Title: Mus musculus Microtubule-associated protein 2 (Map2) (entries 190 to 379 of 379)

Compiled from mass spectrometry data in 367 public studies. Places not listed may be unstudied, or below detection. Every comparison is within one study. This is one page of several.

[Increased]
• bleomycin (21 days) vs PBS, in wild type, in lung of adult C57BL/6J mice: 1.5× (n=3)
• Ndufs4 knockout vs non-targeting control, in allograft tumors of mouse melanoma cells grown in C57BL/6 mice: 1.9× (n=4)
• lean-mouse adipocyte EVs (SEC) vs vehicle, in SILAC heavy-labelled mouse MIN6 insulinoma cells: 1.9× (n=4)
• lean-mouse adipocyte EVs (ultracentrifugation) vs vehicle, in SILAC heavy-labelled mouse MIN6 insulinoma cells: 1.9× (n=4)
• E15.5 vs E14, in neocortex lysate of CD-1 mice: 2.5× (n=3)
• P0 vs E17, in neocortex lysate of CD-1 mice: 1.6× (n=3)
• E17 vs E15.5, in polysome fraction from neocortex of CD-1 mice: 1.8× (n=3)
• postnatal day 10 vs day 5, in oocytes isolated from mouse ovaries: 4.9× (n=6)
• round spermatids vs late diplotene spermatocytes, in sorted male germ cells from mouse testis: 2.7× (n=3)
• 14-week-old vs 4-week-old females, in sciatic nerve of C57BL/6J mice: 2.3× (n=3)
• early diplotene vs late pachytene spermatocytes, in sorted male germ cells from mouse testis: 4.4× (n=3)

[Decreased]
• amyloid plaques of APPPS1-21 mice vs regions of non-transgenic littermates, in laser-microdissected brain tissue regions of mice: 1.7× (n=6)
• NMDA-induced chemical LTD vs untreated, in primary cortical neurons cultured from E16.5 C57BL/6 mouse embryos: 2.2× (n=4)
• heterozygous Chchd10 mutant knock-in vs wild type, in heart tissue of mice: 1.3× (n=4)
• p62 T352A knock-in vs p62 wild type, both with hepatocyte Atg7 knockout, in cytoplasmic fraction of livers from 3-month-old C57BL/6 mice: 2.9×
• cisplatin-treated alveolar lesions vs vehicle-treated central lesions, in microdissected small cell lung cancer tumor areas from formalin-fixed lungs of RPF genetically engineered mice: 2.1× (n=3)
• postnatal day 5 vs day 2, in oocytes isolated from mouse ovaries: 2.3× (n=6)
• beta-cell Vps41 knockout vs floxed control, in pancreatic islets of female mice: 1.9× (n=3)
• 24 h 2D culture of primary hepatocytes vs whole liver, in primary hepatocytes isolated from liver of adult male C57BL/6NTac mice and 2D-cultured vs liver of adult male C57BL/6NTac mice: quantified only in Liver (n=8)

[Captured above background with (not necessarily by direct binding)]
• astrocyte TurboID pull-down vs tdTomato control pull-down, both PBS-injected, in streptavidin pull-downs of biotinylated proteins from cortex of adult mice with astrocyte-specific AAV expression: 3.1× (n=3)
• anti-gephyrin antibody 3B11 pull-down vs control IgG pull-down, in pull-downs with anti-gephyrin or control binders from cortex and hippocampus lysates of adult C57BL/6J mice vs pull-downs with control IgG from cortex and hippocampus lysates of adult C57BL/6J mice: 3.7× (n=3, technical repeats)
• anti-gephyrin DARPin-hFc 27F3 pull-down vs control DARPin E3_5-hFc pull-down, in pull-downs with anti-gephyrin or control binders from cortex and hippocampus lysates of adult C57BL/6J mice: 7.4× (n=3, technical repeats)
• anti-gephyrin DARPin-hFc 27G2 pull-down vs control DARPin E3_5-hFc pull-down, in pull-downs with anti-gephyrin or control binders from cortex and hippocampus lysates of adult C57BL/6J mice: 9.7× (n=3, technical repeats)
• TH-Cre;Rosa26-TurboID biotinylated-protein pull-down vs wild-type without TurboID, in streptavidin pull-downs from brainstem of adult mice: 25× (n=3)
• Camk2a-TurboID neuron pull-down vs no-TurboID control pull-down, in streptavidin pull-downs from cortex of adult mice: 8.3× (n=3)
• anti-14-3-3θ pull-down vs rabbit IgG pull-down in Cre control mice, in anti-14-3-3θ pull-downs from cortex of 3-month-old mice vs rabbit IgG control pull-downs from cortex of 3-month-old mice: 3.6× (n=12)
• RHEB BioID pull-down vs luciferase BioID control, in BioID streptavidin pull-downs from cultured mouse cortical neurons: 2× (n=3)
• SNCA BioID pull-down vs luciferase BioID control, in BioID streptavidin pull-downs from cultured mouse cortical neurons: 2.3× (n=3)
• anti-GR pull-down vs IgG pull-down, in wild-type cells, in anti-GR ChIP pull-downs from mouse embryonic fibroblasts: quantified only in wild-type GR (n=3)
• APEX2 labeling vs APEX2-negative control, in streptavidin pull-downs from medial forebrain bundle of adult mice with APEX2 expressed in dopaminergic neurons: 6.2× (n=4)
• TMEM192-3xHA anti-HA LysoIP vs untagged background, cells without human APOE, in anti-HA lysosome immunoprecipitates from mouse Neuro-2a neuroblastoma cells: 8.6× (n=3)
• TMEM192-3xHA anti-HA LysoIP vs untagged background, cells expressing human APOE3, in anti-HA lysosome immunoprecipitates from mouse Neuro-2a neuroblastoma cells: 24× (n=3)
• TMEM192-3xHA anti-HA LysoIP vs untagged background, cells expressing human APOE4, in anti-HA lysosome immunoprecipitates from mouse Neuro-2a neuroblastoma cells: 7.6× (n=3)
• PSD-targeted TurboID vs no TurboID, in streptavidin pull-downs from somatosensory cortex of Tlx3-Cre mice (layer 5 IT neurons): 4× (n=2)
• PSD-targeted TurboID vs no TurboID, in streptavidin pull-downs from somatosensory cortex of Sim1-Cre mice (layer 5 PT neurons): 6× (n=2)
• Anxa1-Cre APEX2 pull-down vs Cre-negative control, Lrrk2 G2019S vehicle, in streptavidin pull-downs of APEX2-biotinylated proteins from the substantia nigra pars compacta of adult mice with Anxa1-Cre-targeted dopamine neurons: 4.8× (n=3)
• APEX2 labeling vs APEX2-negative control, in streptavidin pull-downs from ventral midbrain of adult mice with APEX2 expressed in dopaminergic neurons: 42× (n=4)

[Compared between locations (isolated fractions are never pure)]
• MoVes vs small EVs, in extracellular vesicles from mouse 4T1 breast cancer cells: 4.1× higher (n=3)
• brain capillary fraction vs whole brain lysate, in Mus musculus: 6× lower (n=4)
• isolated brain endothelial cells vs full brain tissue, in Mus musculus: 110× lower (n=4)
• cerebellum vs hippocampus, males, in Mus musculus synaptic membranes: 3.7× lower (n=4)
• cerebellum vs frontal cortex, in Mus musculus: 3.1× lower (n=8)
• GFP-positive interneurons vs GFP-negative cells, both from sham mice, in Mus musculus: 5.1× higher (n=6)
• cTECs vs mTECs, in Mus musculus: 2× lower (n=3)
• dorsal spinal cord vs dorsal root ganglia, in Mus musculus: 4.1× higher (n=6)
• kidney vs brain, in Mus musculus: 14× lower (n=2)
• kidney vs brain, in Mus musculus: 11× lower (n=2)
• kidney vs liver, ZT7, in Mus musculus nuclear extract: 6.4× higher (n=3)
• kidney vs liver, ZT10, in Mus musculus nuclear extract: 3.6× higher (n=3)
• liver vs brain, in Mus musculus: 15× lower (n=2)
• liver vs brain, in Mus musculus: 9× lower (n=2)
• telencephalon vs cerebellum, in Mus musculus: 1.8× higher (n=4)

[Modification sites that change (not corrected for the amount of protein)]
• K679 lactylation (P20357): controlled cortical impact vs sham, in cortex of mice: 1.5× higher (n=5)
• S1139+S1140 phosphorylation (P20357): TrkC D240A;D242A knock-in vs wild type, in cortex of 4-6 week-old mice: 1.7× lower (n=4)
• S1139+S1140+S1145 phosphorylation (P20357): TrkC D240A;D242A knock-in vs wild type, in cortex of 4-6 week-old mice: 1.3× lower (n=4)
• S1161 phosphorylation (P20357): pilocarpine-induced status epilepticus vs mock treatment, both 4 h after, diazepam given to both, in hippocampus of adult male C57BL/6N mice: 1.8× lower (n=4)
• S1165 phosphorylation (P20357): high KCl (56 mM, 5 min) vs low KCl (5.6 mM, 5 min), in cultured hippocampal neurons from mouse embryos (DIV21): 2× lower (n=4)
• S1210 phosphorylation (P20357): pilocarpine-induced status epilepticus vs mock treatment, both 4 h after, diazepam given to both, in hippocampus of adult male C57BL/6N mice: 1.4× higher (n=4)
• S1264 phosphorylation (P20357): high KCl (56 mM, 5 min) vs low KCl (5.6 mM, 5 min), in cultured hippocampal neurons from mouse embryos (DIV21): 2.3× lower (n=4)
• S1352 phosphorylation (P20357): HBSS starvation (1 h) vs fed DMEM, in ULK1-re-expressing cells, in ULK1/ULK2 double knockout mouse embryonic fibroblasts: 1.7× lower (n=5)
• S136 phosphorylation (P20357): high KCl (56 mM, 5 min) vs low KCl (5.6 mM, 5 min), in cultured hippocampal neurons from mouse embryos (DIV21): 2.7× higher (n=4)
• S1444 phosphorylation (P20357): pilocarpine-induced status epilepticus vs mock treatment, both 4 h after, diazepam given to both, in hippocampus of adult male C57BL/6N mice: 1.5× lower (n=4)
• S1456 phosphorylation (P20357): high KCl (56 mM, 5 min) vs low KCl (5.6 mM, 5 min), in cultured hippocampal neurons from mouse embryos (DIV21): 1.6× lower (n=4)
• S1456+S1459 phosphorylation (P20357): TrkC D240A;D242A knock-in vs wild type, in cortex of 4-6 week-old mice: 1.4× higher (n=4)
• S1459 phosphorylation (P20357): high KCl (56 mM, 5 min) vs low KCl (5.6 mM, 5 min), in cultured hippocampal neurons from mouse embryos (DIV21): 2× lower (n=4)
• S1485 phosphorylation (P20357): high KCl (56 mM, 5 min) vs low KCl (5.6 mM, 5 min), in cultured hippocampal neurons from mouse embryos (DIV21): 2.2× lower (n=4)
• S1544 phosphorylation (P20357): norepinephrine (30 min) vs untreated, in isolated pancreatic islets of mice: 1.5× lower (n=3)
• S1545 phosphorylation (P20357): norepinephrine (30 min) vs untreated, in isolated pancreatic islets of mice: 1.5× lower (n=3)
• S1560 phosphorylation (P20357): high KCl (56 mM, 5 min) vs low KCl (5.6 mM, 5 min), in cultured hippocampal neurons from mouse embryos (DIV21): 1.8× lower (n=4)
• S1560 phosphorylation (P20357): Fgfr2 lacking exon 18 overexpression vs GFP, in mouse NMuMG mammary epithelial cells stably expressing the indicated construct: 1.7× higher (n=4)
• S1560 phosphorylation (P20357): norepinephrine (30 min) vs untreated, in isolated pancreatic islets of mice: 1.3× lower (n=3)
• S1567 phosphorylation (P20357): high KCl (56 mM, 5 min) vs low KCl (5.6 mM, 5 min), in cultured hippocampal neurons from mouse embryos (DIV21): 1.4× lower (n=4)
• S1602 phosphorylation (P20357): insulin (100 nM, 10 min) vs no insulin, in control cells, in mouse 3T3-L1 adipocytes differentiated in culture: 2.9× lower (n=6)
• S1602 phosphorylation (P20357): insulin (100 nM, 10 min) vs no insulin, in MPQ-treated cells, in mouse 3T3-L1 adipocytes differentiated in culture: 1.9× lower (n=4)
• S1602 phosphorylation (P20357): dexamethasone vs untreated, both insulin-stimulated, in mouse 3T3-L1 adipocytes differentiated in culture: 2.6× higher (n=4)
• S1602 phosphorylation (P20357): dexamethasone vs untreated, both unstimulated, in mouse 3T3-L1 adipocytes differentiated in culture: 2× higher (n=4)
• S1635 phosphorylation (P20357): high KCl (56 mM, 5 min) vs low KCl (5.6 mM, 5 min), in cultured hippocampal neurons from mouse embryos (DIV21): 4× lower (n=4)
• S1641 phosphorylation (P20357): high KCl (56 mM, 5 min) vs low KCl (5.6 mM, 5 min), in cultured hippocampal neurons from mouse embryos (DIV21): 2× lower (n=4)
• S1654 phosphorylation (P20357): high KCl (56 mM, 5 min) vs low KCl (5.6 mM, 5 min), in cultured hippocampal neurons from mouse embryos (DIV21): 4.2× lower (n=4)
• S1654 phosphorylation (P20357): Fgfr2 lacking exon 18 fused to Bicc1 vs full-length Fgfr2 fused to Bicc1, in mouse NMuMG mammary epithelial cells stably expressing the indicated construct: 1.8× higher (n=3)
• S1680 phosphorylation (P20357): TrkC D240A;D242A knock-in vs wild type, in cortex of 4-6 week-old mice: 1.6× higher (n=4)
• S1743 phosphorylation (P20357): TrkC D240A;D242A knock-in vs wild type, in cortex of 4-6 week-old mice: 1.4× higher (n=4)
• S1743 phosphorylation (P20357): HBSS starvation (1 h) vs fed DMEM, in ULK1-re-expressing cells, in ULK1/ULK2 double knockout mouse embryonic fibroblasts: 3× lower (n=5)
• S1743 phosphorylation (P20357): pilocarpine-induced status epilepticus vs mock treatment, both 4 h after, diazepam given to both, in hippocampus of adult male C57BL/6N mice: 1.6× lower (n=4)
• S1783 phosphorylation (P20357): chronic insulin vs untreated, both insulin-stimulated, in mouse 3T3-L1 adipocytes differentiated in culture: 1.5× higher (n=4)
• S1783 phosphorylation (UID37389): 0.1 Gy X-rays vs unirradiated, 24 h after irradiation, in mouse IB10 embryonic stem cells: 1.5× lower (n=6)
• S1783 phosphorylation (P20357): compound 258 (30 min) vs vehicle (30 min), in muscle bundles of mice: 2.1× lower (n=5)
• S1783 phosphorylation (P20357): full-length Fgfr2 overexpression vs GFP, in mouse NMuMG mammary epithelial cells stably expressing the indicated construct: 1.9× higher (n=4)
• S1783 phosphorylation (P20357): Fgfr2 lacking exon 18 overexpression vs GFP, in mouse NMuMG mammary epithelial cells stably expressing the indicated construct: 1.9× higher (n=4)
• S1785 phosphorylation (P20357): chronic insulin vs untreated, both insulin-stimulated, in mouse 3T3-L1 adipocytes differentiated in culture: 2.1× higher (n=4)
• S1785 phosphorylation (P20357): dexamethasone vs untreated, both insulin-stimulated, in mouse 3T3-L1 adipocytes differentiated in culture: 2.4× higher (n=4)
• S1787 phosphorylation (P20357): high KCl (56 mM, 5 min) vs low KCl (5.6 mM, 5 min), in cultured hippocampal neurons from mouse embryos (DIV21): 1.6× lower (n=4)
• S1787 phosphorylation (P20357): full-length Fgfr2 overexpression vs GFP, in mouse NMuMG mammary epithelial cells stably expressing the indicated construct: 2.2× higher (n=4)
• S1787 phosphorylation (P20357): Fgfr2 lacking exon 18 overexpression vs GFP, in mouse NMuMG mammary epithelial cells stably expressing the indicated construct: 2.3× higher (n=4)
• S1787 and/or S1788 and/or S1791 phosphorylation (P20357): 72 h of epiblast-like cell induction vs untreated, in mouse embryonic stem cells (E14TG2a) differentiated towards epiblast-like cells: 4.5× higher (n=4)
• S1791 phosphorylation (P20357): insulin stimulation vs no insulin, both untreated, in 3T3-L1 adipocytes differentiated in culture from fibroblasts: 2.9× lower (n=4)
• S1791 phosphorylation (P20357): full-length Fgfr2 overexpression vs GFP, in mouse NMuMG mammary epithelial cells stably expressing the indicated construct: 1.8× higher (n=4)
• S1791 phosphorylation (P20357): Fgfr2 lacking exon 18 overexpression vs GFP, in mouse NMuMG mammary epithelial cells stably expressing the indicated construct: 1.9× higher (n=4)
• S1796 phosphorylation (P20357): TrkC D240A;D242A knock-in vs wild type, in hippocampus of 4-week-old mice: 1.6× lower (n=4)
• S1800 phosphorylation (P20357): TrkC D240A;D242A knock-in vs wild type, in cortex of 4-6 week-old mice: 1.6× lower (n=4)
• S1800 phosphorylation (P20357): TrkC D240A;D242A knock-in vs wild type, in hippocampus of 4-week-old mice: 1.7× lower (n=4)
• S1800+S1803 phosphorylation (P20357): TrkC D240A;D242A knock-in vs wild type, in cortex of 4-6 week-old mice: 1.3× lower (n=4)
• S238 phosphorylation (P20357): high KCl (56 mM, 5 min) vs low KCl (5.6 mM, 5 min), in cultured hippocampal neurons from mouse embryos (DIV21): 3.6× lower (n=4)
• S28 phosphorylation (P20357): TrkC D240A;D242A knock-in vs wild type, in cortex of 4-6 week-old mice: 1.9× lower (n=4)
• S28 phosphorylation (P20357): pilocarpine-induced status epilepticus vs mock treatment, both 4 h after, diazepam given to both, in hippocampus of adult male C57BL/6N mice: 1.5× higher (n=4)
• S28 phosphorylation (P20357): pilocarpine-induced status epilepticus vs mock treatment, both 24 h after, diazepam given to both, in hippocampus of adult male C57BL/6N mice: 1.3× higher (n=4)
• S28 phosphorylation (P20357): Fgfr2 lacking exon 18 overexpression vs GFP, in mouse NMuMG mammary epithelial cells stably expressing the indicated construct: 2.2× higher (n=4)
• S28 phosphorylation (P20357): Fgfr2 lacking exon 18 vs full-length Fgfr2, in mouse NMuMG mammary epithelial cells stably expressing the indicated construct: 1.5× higher (n=4)
• S283 phosphorylation (P20357): high KCl (56 mM, 5 min) vs low KCl (5.6 mM, 5 min), in cultured hippocampal neurons from mouse embryos (DIV21): 3.8× lower (n=4)
• S283 phosphorylation (P20357): TrkC D240A;D242A knock-in vs wild type, in hippocampus of 4-week-old mice: 1.4× higher (n=4)
• S283+T288 phosphorylation (P20357): TrkC D240A;D242A knock-in vs wild type, in cortex of 4-6 week-old mice: 1.3× lower (n=4)
• S309+S313 phosphorylation (P20357): TrkC D240A;D242A knock-in vs wild type, in cortex of 4-6 week-old mice: 1.6× lower (n=4)
• S313 phosphorylation (P20357): high KCl (56 mM, 5 min) vs low KCl (5.6 mM, 5 min), in cultured hippocampal neurons from mouse embryos (DIV21): 3.9× lower (n=4)
• S319 phosphorylation (P20357): TrkC D240A;D242A knock-in vs wild type, in cortex of 4-6 week-old mice: 1.7× lower (n=4)
• S361 phosphorylation (P20357): pilocarpine-induced status epilepticus vs mock treatment, both 4 h after, diazepam given to both, in hippocampus of adult male C57BL/6N mice: 2.2× higher (n=4)
• S364 phosphorylation (P20357): pilocarpine-induced status epilepticus vs mock treatment, both 4 h after, diazepam given to both, in hippocampus of adult male C57BL/6N mice: 1.7× higher (n=4)
• S365 phosphorylation (P20357): pilocarpine-induced status epilepticus vs mock treatment, both 4 h after, diazepam given to both, in hippocampus of adult male C57BL/6N mice: 2.2× higher (n=4)
• S365 phosphorylation (P20357): pilocarpine-induced status epilepticus vs mock treatment, both 24 h after, diazepam given to both, in hippocampus of adult male C57BL/6N mice: 1.5× higher (n=4)
• S365 phosphorylation (P20357): pilocarpine-induced status epilepticus vs mock treatment, 4 h, both given diazepam, in hippocampus of adult male C57BL/6N mice: 2.8× higher (n=4)
• S365 phosphorylation (P20357): pilocarpine-induced status epilepticus vs mock treatment, 24 h, both given diazepam, in hippocampus of adult male C57BL/6N mice: 2.2× higher (n=4)
• S422 phosphorylation (P20357): pilocarpine-induced status epilepticus vs mock treatment, both 4 h after, diazepam given to both, in hippocampus of adult male C57BL/6N mice: 1.7× higher (n=4)
• S447 phosphorylation (P20357): pilocarpine-induced status epilepticus vs mock treatment, both 4 h after, diazepam given to both, in hippocampus of adult male C57BL/6N mice: 2.2× higher (n=4)
• S458 phosphorylation (P20357): TrkC D240A;D242A knock-in vs wild type, in cortex of 4-6 week-old mice: 1.7× higher (n=4)
• S472 phosphorylation (P20357): high KCl (56 mM, 5 min) vs low KCl (5.6 mM, 5 min), in cultured hippocampal neurons from mouse embryos (DIV21): 1.7× lower (n=4)
• S472 phosphorylation (P20357): pilocarpine-induced status epilepticus vs mock treatment, both 4 h after, diazepam given to both, in hippocampus of adult male C57BL/6N mice: 2× higher (n=4)
• S496 phosphorylation (P20357): pilocarpine-induced status epilepticus vs mock treatment, both 4 h after, diazepam given to both, in hippocampus of adult male C57BL/6N mice: 1.4× higher (n=4)
• S520 phosphorylation (P20357): high KCl (56 mM, 5 min) vs low KCl (5.6 mM, 5 min), in cultured hippocampal neurons from mouse embryos (DIV21): 1.4× higher (n=4)
• S520 phosphorylation (P20357): pilocarpine-induced status epilepticus vs mock treatment, both 4 h after, diazepam given to both, in hippocampus of adult male C57BL/6N mice: 1.9× higher (n=4)
• S583 phosphorylation (P20357): human ULK1 re-expression vs vector control, both starved in HBSS, in ULK1/ULK2 double knockout mouse embryonic fibroblasts: 5.8× higher (n=5)
• S583 phosphorylation (P20357): high KCl (56 mM, 5 min) vs low KCl (5.6 mM, 5 min), in cultured hippocampal neurons from mouse embryos (DIV21): 2.1× lower (n=4)
• S588 phosphorylation (P20357): high KCl (56 mM, 5 min) vs low KCl (5.6 mM, 5 min), in cultured hippocampal neurons from mouse embryos (DIV21): 1.4× lower (n=4)
• S594 phosphorylation (P20357): high KCl (56 mM, 5 min) vs low KCl (5.6 mM, 5 min), in cultured hippocampal neurons from mouse embryos (DIV21): 1.7× lower (n=4)
• S603 phosphorylation (P20357): high KCl (56 mM, 5 min) vs low KCl (5.6 mM, 5 min), in cultured hippocampal neurons from mouse embryos (DIV21): 1.4× higher (n=4)
• S603 phosphorylation (P20357): pilocarpine-induced status epilepticus vs mock treatment, both 4 h after, diazepam given to both, in hippocampus of adult male C57BL/6N mice: 1.4× higher (n=4)
• S608 phosphorylation (P20357): pilocarpine-induced status epilepticus vs mock treatment, both 4 h after, diazepam given to both, in hippocampus of adult male C57BL/6N mice: 1.6× higher (n=4)
• S608 phosphorylation (P20357): pilocarpine-induced status epilepticus vs mock treatment, both 24 h after, diazepam given to both, in hippocampus of adult male C57BL/6N mice: 1.7× higher (n=4)
• S626 phosphorylation (P20357): TrkC D240A;D242A knock-in vs wild type, in cortex of 4-6 week-old mice: 1.4× lower (n=4)
• S626 phosphorylation (P20357): pilocarpine-induced status epilepticus vs mock treatment, both 24 h after, diazepam given to both, in hippocampus of adult male C57BL/6N mice: 1.3× higher (n=4)
• S63 phosphorylation (P20357): high KCl (56 mM, 5 min) vs low KCl (5.6 mM, 5 min), in cultured hippocampal neurons from mouse embryos (DIV21): 1.4× lower (n=4)
• S687 phosphorylation (P20357): pilocarpine-induced status epilepticus vs mock treatment, both 4 h after, diazepam given to both, in hippocampus of adult male C57BL/6N mice: 1.6× higher (n=4)
• S694 phosphorylation (P20357): TrkC D240A;D242A knock-in vs wild type, in cortex of 4-6 week-old mice: 1.5× lower (n=4)
• S726 phosphorylation (P20357): high KCl (56 mM, 5 min) vs low KCl (5.6 mM, 5 min), in cultured hippocampal neurons from mouse embryos (DIV21): 3× lower (n=4)
• S739 phosphorylation (P20357): P301S (PS19) tauopathy model vs wild type, in brain (anterior left hemisphere) of mice: 2.2× higher (n=4)
• S764 phosphorylation (P20357): TrkC D240A;D242A knock-in vs wild type, in cortex of 4-6 week-old mice: 1.3× higher (n=4)
• S764 phosphorylation (P20357): pilocarpine-induced status epilepticus vs mock treatment, both 4 h after, diazepam given to both, in hippocampus of adult male C57BL/6N mice: 1.4× higher (n=4)
• S790 phosphorylation (P20357): TrkC D240A;D242A knock-in vs wild type, in cortex of 4-6 week-old mice: 1.3× higher (n=4)
• S790 phosphorylation (P20357): high KCl (56 mM, 5 min) vs low KCl (5.6 mM, 5 min), in cultured hippocampal neurons from mouse embryos (DIV21): 2.3× lower (n=4)
• S790 phosphorylation (P20357): TrkC D240A;D242A knock-in vs wild type, in hippocampus of 4-week-old mice: 1.4× higher (n=4)
• S790 phosphorylation (P20357): pilocarpine-induced status epilepticus vs mock treatment, both 4 h after, diazepam given to both, in hippocampus of adult male C57BL/6N mice: 1.4× higher (n=4)
• S81 phosphorylation (P20357): pilocarpine-induced status epilepticus vs mock treatment, both 4 h after, diazepam given to both, in hippocampus of adult male C57BL/6N mice: 1.4× higher (n=4)
• S819 phosphorylation (P20357): high KCl (56 mM, 5 min) vs low KCl (5.6 mM, 5 min), in cultured hippocampal neurons from mouse embryos (DIV21): 2.1× lower (n=4)
• S823 phosphorylation (P20357): high KCl (56 mM, 5 min) vs low KCl (5.6 mM, 5 min), in cultured hippocampal neurons from mouse embryos (DIV21): 3.2× lower (n=4)
• S825 phosphorylation (P20357): high KCl (56 mM, 5 min) vs low KCl (5.6 mM, 5 min), in cultured hippocampal neurons from mouse embryos (DIV21): 3× lower (n=4)
• S825 phosphorylation (P20357): norepinephrine (30 min) vs untreated, in isolated pancreatic islets of mice: 1.5× lower (n=3)
• S856 phosphorylation (P20357): pilocarpine-induced status epilepticus vs mock treatment, both 4 h after, diazepam given to both, in hippocampus of adult male C57BL/6N mice: 3.3× higher (n=4)
• S856 phosphorylation (P20357): pilocarpine-induced status epilepticus vs mock treatment, both 24 h after, diazepam given to both, in hippocampus of adult male C57BL/6N mice: 1.7× higher (n=4)
• S883 phosphorylation (P20357): high KCl (56 mM, 5 min) vs low KCl (5.6 mM, 5 min), in cultured hippocampal neurons from mouse embryos (DIV21): 4.2× lower (n=4)
• S883 phosphorylation (P20357): pilocarpine-induced status epilepticus vs mock treatment, both 4 h after, diazepam given to both, in hippocampus of adult male C57BL/6N mice: 2.3× higher (n=4)
• S888 phosphorylation (P20357): high KCl (56 mM, 5 min) vs low KCl (5.6 mM, 5 min), in cultured hippocampal neurons from mouse embryos (DIV21): 3.2× lower (n=4)
• S888 phosphorylation (P20357): pilocarpine-induced status epilepticus vs mock treatment, both 4 h after, diazepam given to both, in hippocampus of adult male C57BL/6N mice: 2.2× higher (n=4)
• S915 phosphorylation (P20357): TrkC D240A;D242A knock-in vs wild type, in cortex of 4-6 week-old mice: 1.5× higher (n=4)
• S938 phosphorylation (P20357): pilocarpine-induced status epilepticus vs mock treatment, both 4 h after, diazepam given to both, in hippocampus of adult male C57BL/6N mice: 1.8× higher (n=4)
• S938 phosphorylation (P20357): pilocarpine-induced status epilepticus vs mock treatment, both 24 h after, diazepam given to both, in hippocampus of adult male C57BL/6N mice: 1.7× higher (n=4)
• S975 phosphorylation (P20357): TrkC D240A;D242A knock-in vs wild type, in cortex of 4-6 week-old mice: 1.3× lower (n=4)
• T1164 phosphorylation (P20357): pilocarpine-induced status epilepticus vs mock treatment, both 4 h after, diazepam given to both, in hippocampus of adult male C57BL/6N mice: 1.9× lower (n=4)
• T1260 phosphorylation (P20357): high KCl (56 mM, 5 min) vs low KCl (5.6 mM, 5 min), in cultured hippocampal neurons from mouse embryos (DIV21): 2.5× lower (n=4)
• T1445 phosphorylation (P20357): high KCl (56 mM, 5 min) vs low KCl (5.6 mM, 5 min), in cultured hippocampal neurons from mouse embryos (DIV21): 2.2× lower (n=4)
• T1445 phosphorylation (P20357): pilocarpine-induced status epilepticus vs mock treatment, both 4 h after, diazepam given to both, in hippocampus of adult male C57BL/6N mice: 1.4× lower (n=4)
• T1596 phosphorylation (P20357): P301S (PS19) tauopathy model vs wild type, in brain (anterior left hemisphere) of mice: 3.5× higher (n=4)
• T1609 phosphorylation (P20357): high KCl (56 mM, 5 min) vs low KCl (5.6 mM, 5 min), in cultured hippocampal neurons from mouse embryos (DIV21): 1.4× higher (n=4)
• T1617 phosphorylation (P20357): high KCl (56 mM, 5 min) vs low KCl (5.6 mM, 5 min), in cultured hippocampal neurons from mouse embryos (DIV21): 1.8× lower (n=4)
• T1620 phosphorylation (P20357): high KCl (56 mM, 5 min) vs low KCl (5.6 mM, 5 min), in cultured hippocampal neurons from mouse embryos (DIV21): 2.2× lower (n=4)
• T1620 phosphorylation (P20357): Fgfr2 lacking exon 18 overexpression vs GFP, in mouse NMuMG mammary epithelial cells stably expressing the indicated construct: 1.8× higher (n=4)
• T1620 and/or T1623 phosphorylation (P20357): P301S (PS19) tauopathy model vs wild type, in brain (anterior left hemisphere) of mice: 6.9× higher (n=4)
• T1623 phosphorylation (P20357): high KCl (56 mM, 5 min) vs low KCl (5.6 mM, 5 min), in cultured hippocampal neurons from mouse embryos (DIV21): 1.9× lower (n=4)
• T1650 phosphorylation (P20357): P301S (PS19) tauopathy model vs wild type, in brain (anterior left hemisphere) of mice: 2.6× higher (n=4)
• T1650 phosphorylation (P20357): high KCl (56 mM, 5 min) vs low KCl (5.6 mM, 5 min), in cultured hippocampal neurons from mouse embryos (DIV21): 3.4× lower (n=4)
• T1650 phosphorylation (P20357): pilocarpine-induced status epilepticus vs mock treatment, both 24 h after, diazepam given to both, in hippocampus of adult male C57BL/6N mice: 1.5× lower (n=4)
• T1650+S1654 phosphorylation (P20357): TrkC D240A;D242A knock-in vs wild type, in cortex of 4-6 week-old mice: 1.4× higher (n=4)
• T1650+S1654 phosphorylation (P20357): TrkC D240A;D242A knock-in vs wild type, in hippocampus of 4-week-old mice: 1.4× higher (n=4)
• T1657 phosphorylation (P20357): high KCl (56 mM, 5 min) vs low KCl (5.6 mM, 5 min), in cultured hippocampal neurons from mouse embryos (DIV21): 6.1× lower (n=4)
• T1657 phosphorylation (P20357): pilocarpine-induced status epilepticus vs mock treatment, both 24 h after, diazepam given to both, in hippocampus of adult male C57BL/6N mice: 1.6× lower (n=4)
• T1657 phosphorylation (P20357): Fgfr2 lacking exon 18 fused to Bicc1 vs full-length Fgfr2 fused to Bicc1, in mouse NMuMG mammary epithelial cells stably expressing the indicated construct: 1.8× higher (n=3)
• T20 phosphorylation (P20357): pilocarpine-induced status epilepticus vs mock treatment, both 4 h after, diazepam given to both, in hippocampus of adult male C57BL/6N mice: 1.5× higher (n=4)
• T288 phosphorylation (P20357): high KCl (56 mM, 5 min) vs low KCl (5.6 mM, 5 min), in cultured hippocampal neurons from mouse embryos (DIV21): 3.8× lower (n=4)
• T360 phosphorylation (P20357): high KCl (56 mM, 5 min) vs low KCl (5.6 mM, 5 min), in cultured hippocampal neurons from mouse embryos (DIV21): 3.2× lower (n=4)
• T552 phosphorylation (P20357): pilocarpine-induced status epilepticus vs mock treatment, both 4 h after, diazepam given to both, in hippocampus of adult male C57BL/6N mice: 1.6× higher (n=4)
• T683 phosphorylation (P20357): high KCl (56 mM, 5 min) vs low KCl (5.6 mM, 5 min), in cultured hippocampal neurons from mouse embryos (DIV21): 3× lower (n=4)
• T751 phosphorylation (P20357): high KCl (56 mM, 5 min) vs low KCl (5.6 mM, 5 min), in cultured hippocampal neurons from mouse embryos (DIV21): 2.9× lower (n=4)
• Y1613 phosphorylation (P20357): insulin (100 nM, 10 min) vs no insulin, in control cells, in mouse 3T3-L1 adipocytes differentiated in culture: 5× lower (n=6)